**Paracoccidioides brasiliensis AMPP Probable Xaa-Pro aminopeptidase P**

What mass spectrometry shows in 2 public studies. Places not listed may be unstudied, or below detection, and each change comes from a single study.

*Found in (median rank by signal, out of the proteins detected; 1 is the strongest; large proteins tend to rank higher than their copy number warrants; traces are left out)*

• yeast cells | rank 450 of 1200 (1 study)
• cultured cells | rank 610 of 1800 (1 study)

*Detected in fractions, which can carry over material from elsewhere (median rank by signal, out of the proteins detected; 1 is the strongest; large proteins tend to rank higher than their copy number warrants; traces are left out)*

• cultured cells, extracellular vesicles | rank 190 of 660 (1 study)